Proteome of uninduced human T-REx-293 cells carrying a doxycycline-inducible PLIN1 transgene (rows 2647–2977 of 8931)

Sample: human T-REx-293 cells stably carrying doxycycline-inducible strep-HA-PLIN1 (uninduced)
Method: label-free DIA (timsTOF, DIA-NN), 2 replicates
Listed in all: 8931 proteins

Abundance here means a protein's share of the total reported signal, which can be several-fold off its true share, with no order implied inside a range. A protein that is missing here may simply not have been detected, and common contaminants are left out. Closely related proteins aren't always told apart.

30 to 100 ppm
AATF (Protein AATF) [Q9NY61]; ABRAXAS2 (BRISC complex subunit Abraxas 2) [Q15018]; ACO1 (Cytoplasmic aconitate hydratase) [P21399]; ACOT13 (Acyl-coenzyme A thioesterase 13) [Q9NPJ3]; ACOT8 (Acyl-coenzyme A thioesterase 8) [O14734]; ACYP1 (Acylphosphatase-1) [P07311]; AGL (Glycogen debranching enzyme) [P35573]; AK6 (Adenylate kinase isoenzyme 6) [Q9Y3D8]; AKAP8L (A-kinase anchor protein 8-like) [Q9ULX6]; AMFR (E3 ubiquitin-protein ligase AMFR) [Q9UKV5]; ANKFY1 (Rabankyrin-5) [Q9P2R3]; ANXA1 (Annexin A1) [P04083]; AP2A2 (AP-2 complex subunit alpha-2) [O94973]; AP3B1 (AP-3 complex subunit beta-1) [O00203]; AP3M1 (AP-3 complex subunit mu-1) [Q9Y2T2]; ARFIP1 (Arfaptin-1) [P53367].
ARG2 (Arginase-2, mitochondrial) [P78540]; ARIH1 (E3 ubiquitin-protein ligase ARIH1) [Q9Y4X5]; ARPC1A (Actin-related protein 2/3 complex subunit 1A) [Q92747]; ASF1A (Histone chaperone ASF1A) [Q9Y294]; ATAD2 (ATPase family AAA domain-containing protein 2) [Q6PL18]; ATG7 (Ubiquitin-like modifier-activating enzyme ATG7) [O95352]; ATL2 (Atlastin-2) [Q8NHH9]; ATP6V1C1 (V-type proton ATPase subunit C 1) [P21283]; BACC1 (BPTF-associated chromatin complex component 1) [Q8IXM2]; BAZ1A (Bromodomain adjacent to zinc finger domain protein 1A) [Q9NRL2]; BCKDHA (2-oxoisovalerate dehydrogenase subunit alpha, mitochondrial) [P12694]; BCR (Breakpoint cluster region protein) [P11274]; BID (BH3-interacting domain death agonist) [P55957]; BPNT2 (Golgi-resident adenosine 3',5'-bisphosphate 3'-phosphatase) [Q9NX62]; BPTF (Nucleosome-remodeling factor subunit BPTF) [Q12830]; BRD4 (Bromodomain-containing protein 4) [O60885].
C19orf47 (Uncharacterized protein C19orf47) [Q8N9M1]; C1orf174 (UPF0688 protein C1orf174) [Q8IYL3]; CAMK2D (Calcium/calmodulin-dependent protein kinase type II subunit delta) [Q13557]; CARS1 (Cysteine--tRNA ligase, cytoplasmic) [P49589]; CCDC51 (Mitochondrial potassium channel) [Q96ER9]; CCNT1 (Cyclin-T1) [O60563]; CDCA8 (Borealin) [Q53HL2]; CDK7 (Cyclin-dependent kinase 7) [P50613]; CDKAL1 (Threonylcarbamoyladenosine tRNA methylthiotransferase) [Q5VV42]; CDKN2AIP (CDKN2A-interacting protein) [Q9NXV6]; CELF1 (CUGBP Elav-like family member 1) [Q92879]; CEP170 (Centrosomal protein of 170 kDa) [Q5SW79]; CETN2 (Centrin-2) [P41208]; CFDP1 (Craniofacial development protein 1) [Q9UEE9]; CHCHD1 (Small ribosomal subunit protein mS37) [Q96BP2]; CHD1 (Chromodomain-helicase-DNA-binding protein 1) [O14646].
CHMP4A (Charged multivesicular body protein 4a) [Q9BY43]; CHMP6 (Charged multivesicular body protein 6) [Q96FZ7]; CNOT10 (CCR4-NOT transcription complex subunit 10) [Q9H9A5]; CNOT3 (CCR4-NOT transcription complex subunit 3) [O75175]; COA7 (Cytochrome c oxidase assembly factor 7) [Q96BR5]; COPS7A (COP9 signalosome complex subunit 7a) [Q9UBW8]; COQ5 (2-methoxy-6-polyprenyl-1,4-benzoquinol methylase, mitochondrial) [Q5HYK3]; COX15 (Heme A synthase COX15) [Q7KZN9]; COX17 (Cytochrome c oxidase copper chaperone) [Q14061]; CPSF2 (Cleavage and polyadenylation specificity factor subunit 2) [Q9P2I0]; CPT2 (Carnitine O-palmitoyltransferase 2, mitochondrial) [P23786]; CRIPT (Cysteine-rich PDZ-binding protein) [Q9P021]; CRK (Adapter molecule crk) [P46108]; CTR9 (RNA polymerase-associated protein CTR9 homolog) [Q6PD62]; CTSB (Cathepsin B) [P07858]; CTSZ (Cathepsin Z) [Q9UBR2].
CUL4A (Cullin-4A) [Q13619]; CUSTOS (Protein CUSTOS) [Q96C57]; CWF19L1 (CWF19-like protein 1) [Q69YN2]; CWF19L2 (CWF19-like protein 2) [Q2TBE0]; CYB5A (Cytochrome b5) [P00167]; CYB5R1 (NADH-cytochrome b5 reductase 1) [Q9UHQ9]; CYSTM1 (Cysteine-rich and transmembrane domain-containing protein 1) [Q9H1C7]; DCAKD (Dephospho-CoA kinase domain-containing protein) [Q8WVC6]; DCK (Deoxycytidine kinase) [P27707]; DCTN4 (Dynactin subunit 4) [Q9UJW0]; DCTN5 (Dynactin subunit 5) [Q9BTE1]; DCUN1D5 (DCN1-like protein 5) [Q9BTE7]; DDX28 (Probable ATP-dependent RNA helicase DDX28) [Q9NUL7]; DDX41 (Probable ATP-dependent RNA helicase DDX41) [Q9UJV9]; DDX49 (Probable ATP-dependent RNA helicase DDX49) [Q9Y6V7]; DHX8 (ATP-dependent RNA helicase DHX8) [Q14562].
DMAP1 (DNA methyltransferase 1-associated protein 1) [Q9NPF5]; DNAJC10 (DnaJ homolog subfamily C member 10) [Q8IXB1]; DNAJC16 (DnaJ homolog subfamily C member 16) [Q9Y2G8]; DNPEP (Aspartyl aminopeptidase) [Q9ULA0]; DNPH1 (5-hydroxymethyl-dUMP N-hydrolase) [O43598]; DPM3 (Dolichol-phosphate mannosyltransferase subunit 3) [Q9P2X0]; DTNB/DTNA (Dystrobrevin beta) [O60941]; DYNLT1 (Dynein light chain Tctex-type 1) [P63172]; EARS2 (Nondiscriminating glutamyl-tRNA synthetase EARS2, mitochondrial) [Q5JPH6]; EDRF1 (Erythroid differentiation-related factor 1) [Q3B7T1]; EIF4A2 (Eukaryotic initiation factor 4A-II) [Q14240]; EIF4E2 (Eukaryotic translation initiation factor 4E type 2) [O60573]; ELOA (Elongin-A) [Q14241]; ENDOG (Endonuclease G, mitochondrial) [Q14249]; EPCAM (Epithelial cell adhesion molecule) [P16422]; ERGIC2 (Endoplasmic reticulum-Golgi intermediate compartment protein 2) [Q96RQ1].
EXOC1 (Exocyst complex component 1) [Q9NV70]; FAM120A (Constitutive coactivator of PPAR-gamma-like protein 1) [Q9NZB2]; FAR1 (Fatty acyl-CoA reductase 1) [Q8WVX9]; FCF1 (rRNA-processing protein FCF1 homolog) [Q9Y324]; FLII (Protein flightless-1 homolog) [Q13045]; FMR1 (Fragile X messenger ribonucleoprotein 1) [Q06787]; FN1 (Fibronectin) [P02751]; FOXC1 (Forkhead box protein C1) [Q12948]; FOXRED1 (FAD-dependent oxidoreductase domain-containing protein 1) [Q96CU9]; FRK (Tyrosine-protein kinase FRK) [P42685]; FUNDC2 (FUN14 domain-containing protein 2) [Q9BWH2]; GBA1 (Lysosomal acid glucosylceramidase) [P04062]; GCC2 (GRIP and coiled-coil domain-containing protein 2) [Q8IWJ2]; GLRX5 (Glutaredoxin-related protein 5, mitochondrial) [Q86SX6]; GLYR1 (Cytokine-like nuclear factor N-PAC) [Q49A26]; GMNN (Geminin) [O75496].
GNAQ (Guanine nucleotide-binding protein G(q) subunit alpha) [P50148]; GNL3L (Guanine nucleotide-binding protein-like 3-like protein) [Q9NVN8]; GNPNAT1 (Glucosamine 6-phosphate N-acetyltransferase) [Q96EK6]; GOLM1 (Golgi membrane protein 1) [Q8NBJ4]; GOPC (Golgi-associated PDZ and coiled-coil motif-containing protein) [Q9HD26]; GOSR1 (Golgi SNAP receptor complex member 1) [O95249]; GPHN (Gephyrin) [Q9NQX3]; GSK3A (Glycogen synthase kinase-3 alpha) [P49840]; GSS (Glutathione synthetase) [P48637]; GTF2E1 (General transcription factor IIE subunit 1) [P29083]; GTF3C1 (General transcription factor 3C polypeptide 1) [Q12789]; GTF3C4 (General transcription factor 3C polypeptide 4) [Q9UKN8]; HAUS5 (HAUS augmin-like complex subunit 5) [O94927]; HBS1L (HBS1-like protein) [Q9Y450]; HEXA (Beta-hexosaminidase subunit alpha) [P06865]; HIKESHI (Protein Hikeshi) [Q53FT3].
HNRNPLL (Heterogeneous nuclear ribonucleoprotein L-like) [Q8WVV9]; ICMT (Protein-S-isoprenylcysteine O-methyltransferase) [O60725]; IGBP1 (Immunoglobulin-binding protein 1) [P78318]; IGF1R (Insulin-like growth factor 1 receptor) [P08069]; IGF2R (Cation-independent mannose-6-phosphate receptor) [P11717]; IMP4 (U3 small nucleolar ribonucleoprotein protein IMP4) [Q96G21]; INCENP (Inner centromere protein) [Q9NQS7]; INPPL1 (Phosphatidylinositol 3,4,5-trisphosphate 5-phosphatase 2) [O15357]; KAT7 (Histone acetyltransferase KAT7) [O95251]; KHDC4 (KH homology domain-containing protein 4) [Q7Z7F0]; KIAA2013 (Uncharacterized protein KIAA2013) [Q8IYS2]; KIF1A (Kinesin-like protein KIF1A) [Q12756]; KIF20B (Kinesin-like protein KIF20B) [Q96Q89]; KIF22 (Kinesin-like protein KIF22) [Q14807]; LANCL1 (Glutathione S-transferase LANCL1) [O43813]; LARP7 (La-related protein 7) [Q4G0J3].
LCP1 (Plastin-2) [P13796]; LEO1 (RNA polymerase-associated protein LEO1) [Q8WVC0]; LIN7C (Protein lin-7 homolog C) [Q9NUP9]; LRRC41 (Leucine-rich repeat-containing protein 41) [Q15345]; LRRFIP1 (Leucine-rich repeat flightless-interacting protein 1) [Q32MZ4]; LYRM2 (LYR motif-containing protein 2) [Q9NU23]; MAGI1 (Membrane-associated guanylate kinase, WW and PDZ domain-containing protein 1) [Q96QZ7]; MAP2K2 (Dual specificity mitogen-activated protein kinase kinase 2) [P36507]; MAPK9 (Mitogen-activated protein kinase 9) [P45984]; MARCHF5 (E3 ubiquitin-protein ligase MARCHF5) [Q9NX47]; MAX (Protein max) [P61244]; MBOAT7 (Membrane-bound acylglycerophosphatidylinositol O-acyltransferase MBOAT7) [Q96N66]; MCM8 (DNA helicase MCM8) [Q9UJA3]; MED1 (Mediator of RNA polymerase II transcription subunit 1) [Q15648]; MED24 (Mediator of RNA polymerase II transcription subunit 24) [O75448]; MFN2 (Mitofusin-2) [O95140].
MICU1 (Calcium uptake protein 1, mitochondrial) [Q9BPX6]; MICU2 (Calcium uptake protein 2, mitochondrial) [Q8IYU8]; MIPEP (Mitochondrial intermediate peptidase) [Q99797]; MKRN2 (E3 ubiquitin-protein ligase makorin-2) [Q9H000]; MMS19 (MMS19 nucleotide excision repair protein homolog) [Q96T76]; MORF4L2 (Mortality factor 4-like protein 2) [Q15014]; MOSPD2 (Motile sperm domain-containing protein 2) [Q8NHP6]; MPC1 (Mitochondrial pyruvate carrier 1) [Q9Y5U8]; MRI1 (Methylthioribose-1-phosphate isomerase) [Q9BV20]; MRPL18 (Large ribosomal subunit protein uL18m) [Q9H0U6]; MRPL28 (Large ribosomal subunit protein bL28m) [Q13084]; MT-ATP8 (ATP synthase F(0) complex subunit 8) [P03928]; MT-ND2 (NADH-ubiquinone oxidoreductase chain 2) [P03891]; MTARC1 (Mitochondrial amidoxime-reducing component 1) [Q5VT66]; MTCH1 (Mitochondrial carrier homolog 1) [Q9NZJ7]; MTPAP (Poly(A) RNA polymerase, mitochondrial) [Q9NVV4].
MYLK3 (Myosin light chain kinase 3) [Q32MK0]; NCAPG2 (Condensin-2 complex subunit G2) [Q86XI2]; NCR3LG1 (Natural cytotoxicity triggering receptor 3 ligand 1) [Q68D85]; NDC1 (Nucleoporin NDC1) [Q9BTX1]; NDUFB11 (NADH dehydrogenase [ubiquinone] 1 beta subcomplex subunit 11, mitochondrial) [Q9NX14]; NEK9 (Serine/threonine-protein kinase Nek9) [Q8TD19]; NELFA (Negative elongation factor A) [Q9H3P2]; NELFE (Negative elongation factor E) [P18615]; NEU1 (Sialidase-1) [Q99519]; NIPSNAP3A (Protein NipSnap homolog 3A) [Q9UFN0]; NOTCH1 (Neurogenic locus notch homolog protein 1) [P46531]; NPTN (Neuroplastin) [Q9Y639]; NSUN6 (tRNA (cytosine(72)-C(5))-methyltransferase NSUN6) [Q8TEA1]; NT5C3A (Cytosolic 5'-nucleotidase 3A) [Q9H0P0]; NXN (Nucleoredoxin) [Q6DKJ4]; OCIAD2 (OCIA domain-containing protein 2) [Q56VL3].
OGFR (Opioid growth factor receptor) [Q9NZT2]; ORC5 (Origin recognition complex subunit 5) [O43913]; OSGEP (tRNA N6-adenosine threonylcarbamoyltransferase) [Q9NPF4]; OSTF1 (Osteoclast-stimulating factor 1) [Q92882]; PACSIN3 (Protein kinase C and casein kinase substrate in neurons protein 3) [Q9UKS6]; PANK4 (4'-phosphopantetheine phosphatase) [Q9NVE7]; PBDC1 (Protein PBDC1) [Q9BVG4]; PBRM1 (Protein polybromo-1) [Q86U86]; PCCA (Propionyl-CoA carboxylase alpha chain, mitochondrial) [P05165]; PCID2 (PCI domain-containing protein 2) [Q5JVF3]; PCLAF (PCNA-associated factor) [Q15004]; PDK3 ([Pyruvate dehydrogenase (acetyl-transferring)] kinase isozyme 3, mitochondrial) [Q15120]; PDXK (Pyridoxal kinase) [O00764]; PEA15 (Astrocytic phosphoprotein PEA-15) [Q15121]; PEF1 (Peflin) [Q9UBV8]; PEPD (Xaa-Pro dipeptidase) [P12955].
PHF10 (PHD finger protein 10) [Q8WUB8]; PHF3 (PHD finger protein 3) [Q92576]; PIAS4 (E3 SUMO-protein ligase PIAS4) [Q8N2W9]; PIGK (GPI-anchor transamidase) [Q92643]; PIH1D1 (PIH1 domain-containing protein 1) [Q9NWS0]; PIP4K2C (Phosphatidylinositol 5-phosphate 4-kinase type-2 gamma) [Q8TBX8]; PLIN3 (Perilipin-3) [O60664]; PLK1 (Serine/threonine-protein kinase PLK1) [P53350]; POLR1B (DNA-directed RNA polymerase I subunit RPA2) [Q9H9Y6]; PPHLN1 (Periphilin-1) [Q8NEY8]; PPP4R2 (Serine/threonine-protein phosphatase 4 regulatory subunit 2) [Q9NY27]; PRKAB1 (5'-AMP-activated protein kinase subunit beta-1) [Q9Y478]; PRPF38B (Pre-mRNA-splicing factor 38B) [Q5VTL8]; PRRC2A (Protein PRRC2A) [P48634]; PSMG2 (Proteasome assembly chaperone 2) [Q969U7]; PYCR1 (Pyrroline-5-carboxylate reductase 1, mitochondrial) [P32322].
PYGM (Glycogen phosphorylase, muscle form) [P11217]; R3HCC1 (R3H and coiled-coil domain-containing protein 1) [Q9Y3T6]; RBFOX2 (RNA binding protein fox-1 homolog 2) [O43251]; RBM5 (RNA-binding protein 5) [P52756]; RCOR1 (REST corepressor 1) [Q9UKL0]; RETSAT (All-trans-retinol 13,14-reductase) [Q6NUM9]; RHOC/RHOA (Rho-related GTP-binding protein RhoC) [P08134]; RHOG (Rho-related GTP-binding protein RhoG) [P84095]; RHOT1 (Mitochondrial Rho GTPase 1) [Q8IXI2]; RMDN1 (Regulator of microtubule dynamics protein 1) [Q96DB5]; RNF126 (E3 ubiquitin-protein ligase RNF126) [Q9BV68]; RNF2 (E3 ubiquitin-protein ligase RING2) [Q99496]; RNF40 (E3 ubiquitin-protein ligase BRE1B) [O75150]; RPF1 (Ribosome production factor 1) [Q9H9Y2]; RPS19BP1 (Active regulator of SIRT1) [Q86WX3]; RPS6KA3 (Ribosomal protein S6 kinase alpha-3) [P51812].
RRP8 (Ribosomal RNA-processing protein 8) [O43159]; S100A13 (Protein S100-A13) [Q99584]; SAAL1 (Protein SAAL1) [Q96ER3]; SCIN (Scinderin) [Q9Y6U3]; SCYL2 (SCY1-like protein 2) [Q6P3W7]; SDHC (Succinate dehydrogenase cytochrome b560 subunit, mitochondrial) [Q99643]; SEC24B (Protein transport protein Sec24B) [O95487]; SELENBP1 (Methanethiol oxidase) [Q13228]; SELENOF (Selenoprotein F) [O60613]; SELENOO (Protein adenylyltransferase SelO, mitochondrial) [Q9BVL4]; SEPTIN8 (Septin-8) [Q92599]; SERPINB7 (Serpin B7) [O75635]; SHMT1 (Serine hydroxymethyltransferase, cytosolic) [P34896]; SLC25A21 (Mitochondrial 2-oxodicarboxylate carrier) [Q9BQT8]; SLC25A24 (Mitochondrial adenyl nucleotide antiporter SLC25A24) [Q6NUK1]; SLC27A2 (Long-chain fatty acid transport protein 2) [O14975].
SLC35A4 (SLC35A4 upstream open reading frame protein) [L0R6Q1]; SLC4A1AP (Kanadaptin) [Q9BWU0]; SLU7 (Pre-mRNA-splicing factor SLU7) [O95391]; SMARCB1 (SWI/SNF-related matrix-associated actin-dependent regulator of chromatin subfamily B member 1) [Q12824]; SMARCD1 (SWI/SNF-related matrix-associated actin-dependent regulator of chromatin subfamily D member 1) [Q96GM5]; SMC5 (Structural maintenance of chromosomes protein 5) [Q8IY18]; SNX1 (Sorting nexin-1) [Q13596]; SNX27 (Sorting nexin-27) [Q96L92]; SPAST (Spastin) [Q9UBP0]; SPTBN2 (Spectrin beta chain, non-erythrocytic 2) [O15020]; SPTLC1 (Serine palmitoyltransferase 1) [O15269]; SRA1 (Steroid receptor RNA activator 1) [Q9HD15]; SRPK2 (SRSF protein kinase 2) [P78362]; STAT1 (Signal transducer and activator of transcription 1-alpha/beta) [P42224]; STAT3 (Signal transducer and activator of transcription 3) [P40763]; STIM1 (Stromal interaction molecule 1) [Q13586].
STK4 (Serine/threonine-protein kinase 4) [Q13043]; STX4 (Syntaxin-4) [Q12846]; SUGP2 (SURP and G-patch domain-containing protein 2) [Q8IX01]; SURF1 (Surfeit locus protein 1) [Q15526]; SUZ12 (Polycomb protein SUZ12) [Q15022]; SYNE1 (Nesprin-1) [Q8NF91]; SYNJ2BP (Synaptojanin-2-binding protein) [P57105]; TAB1 (TGF-beta-activated kinase 1 and MAP3K7-binding protein 1) [Q15750]; TAF9/TAF9B (Transcription initiation factor TFIID subunit 9) [Q16594]; TBL2 (Transducin beta-like protein 2) [Q9Y4P3]; TELO2 (Telomere length regulation protein TEL2 homolog) [Q9Y4R8]; TERF2IP (Telomeric repeat-binding factor 2-interacting protein 1) [Q9NYB0]; TEX264 (Testis-expressed protein 264) [Q9Y6I9]; TFB2M (Dimethyladenosine transferase 2, mitochondrial) [Q9H5Q4]; THG1L (Probable tRNA(His) guanylyltransferase) [Q9NWX6]; TJP2 (Tight junction protein 2) [Q9UDY2].
TK1 (Thymidine kinase, cytosolic) [P04183]; TMA16 (Translation machinery-associated protein 16) [Q96EY4]; TMEM160 (Transmembrane protein 160) [Q9NX00]; TMEM237 (Transmembrane protein 237) [Q96Q45]; TMEM263 (Transmembrane protein 263) [Q8WUH6]; TOP1MT (DNA topoisomerase I, mitochondrial) [Q969P6]; TP53BP1 (TP53-binding protein 1) [Q12888]; TP53RK (EKC/KEOPS complex subunit TP53RK) [Q96S44]; TRABD (TraB domain-containing protein) [Q9H4I3]; TRIM56 (E3 ubiquitin-protein ligase TRIM56) [Q9BRZ2]; TRIP6 (Thyroid receptor-interacting protein 6) [Q15654]; TRMT2A (tRNA (uracil-5-)-methyltransferase homolog A) [Q8IZ69]; TRMT6 (tRNA (adenine(58)-N(1))-methyltransferase non-catalytic subunit TRM6) [Q9UJA5]; TUBGCP2 (Gamma-tubulin complex component 2) [Q9BSJ2]; TWF2 (Twinfilin-2) [Q6IBS0]; TXN2 (Thioredoxin, mitochondrial) [Q99757].
TXNDC9 (Thioredoxin domain-containing protein 9) [O14530]; UBA5 (Ubiquitin-like modifier-activating enzyme 5) [Q9GZZ9]; UBA6 (Ubiquitin-like modifier-activating enzyme 6) [A0AVT1]; UBE2C (Ubiquitin-conjugating enzyme E2 C) [O00762]; UFC1 (Ubiquitin-fold modifier-conjugating enzyme 1) [Q9Y3C8]; UGDH (UDP-glucose 6-dehydrogenase) [O60701]; VPS4A (Vacuolar protein sorting-associated protein 4A) [Q9UN37]; VTA1 (Vacuolar protein sorting-associated protein VTA1 homolog) [Q9NP79]; WASL (Actin nucleation-promoting factor WASL) [O00401]; WDR13 (WD repeat-containing protein 13) [Q9H1Z4]; WDR26 (WD repeat-containing protein 26) [Q9H7D7]; WDR44 (WD repeat-containing protein 44) [Q5JSH3]; WDR46 (WD repeat-containing protein 46) [O15213]; WDR6 (tRNA (34-2'-O)-methyltransferase regulator WDR6) [Q9NNW5]; XRCC4 (DNA repair protein XRCC4) [Q13426]; YIPF5 (Protein YIPF5) [Q969M3].
YTHDF3 (YTH domain-containing family protein 3) [Q7Z739]; YY1 (Transcriptional repressor protein YY1) [P25490]; ZC3H13 (Zinc finger CCCH domain-containing protein 13) [Q5T200]; ZC3H7B (Zinc finger CCCH domain-containing protein 7B) [Q9UGR2]; ZFYVE16 (Zinc finger FYVE domain-containing protein 16) [Q7Z3T8]; ZMAT2 (Zinc finger matrin-type protein 2) [Q96NC0]; ZNF428 (Zinc finger protein 428) [Q96B54]; ZNF585A (Zinc finger protein 585A) [Q6P3V2]; ZNF622 (Cytoplasmic 60S subunit biogenesis factor ZNF622) [Q969S3]; ZNF638 (Zinc finger protein 638) [Q14966]; ZNF687 (Zinc finger protein 687) [Q8N1G0].